## YES1, Tyrosine-protein kinase in Sus scrofa [A0A287BQX1]

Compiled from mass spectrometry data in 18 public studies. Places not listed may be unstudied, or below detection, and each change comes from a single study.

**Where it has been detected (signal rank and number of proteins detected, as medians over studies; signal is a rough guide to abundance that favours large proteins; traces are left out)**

- kidney: no. 530 of 3300 (1 study)
- anterior pituitary cells: no. 1200 of 6400 (1 study)
- pancreatic ductal organoids: no. 1600 of 8300 (1 study)
- stomach fundus: no. 910 of 2400 (1 study)
- cerebral cortex: no. 1400 of 4600 (1 study)
- caudate nucleus: no. 1500 of 5100 (1 study)
- breast: no. 1000 of 2200 (1 study)
- jejunum: no. 1300 of 3500 (1 study)
- ileum: no. 1300 of 3300 (1 study)
- cecum: no. 1500 of 3500 (1 study)
- lung: no. 1700 of 4200 (2 studies, 1500 to 1900)
- distal colon: no. 1500 of 3200 (1 study)
- duodenum: no. 1700 of 3500 (1 study)
- lung: no. 2000 of 4600 (1 study)
- endometrium: no. 2100 of 5100 (1 study)
- stomach pylorus: no. 1800 of 3000 (1 study)
- proximal colon: no. 2000 of 3500 (1 study)
- lung lower lobe: no. 2100 of 3200 (1 study)
- liver: no. 3300 of 5600 (1 study)
- pancreas: no. 4000 of 6500 (2 studies, 3500 to 4500)
- pituitary gland: no. 4400 of 6400 (1 study)

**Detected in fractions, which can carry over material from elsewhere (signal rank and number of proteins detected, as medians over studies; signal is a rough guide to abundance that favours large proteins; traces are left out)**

- gastric parietal cells, tubulovesicles: no. 240 of 2400 (1 study)
- seminal plasma, extracellular vesicles: no. 290 of 1800 (1 study)
- gastric parietal cells, stimulation-associated vesicles: no. 340 of 2400 (1 study)

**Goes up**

- 240 days vs 60 days of age — backfat of Ningxiang barrow pigs — 1.3-fold (n=3)
- 360 days vs 60 days of age — backfat of Ningxiang barrow pigs — 1.4-fold (n=3)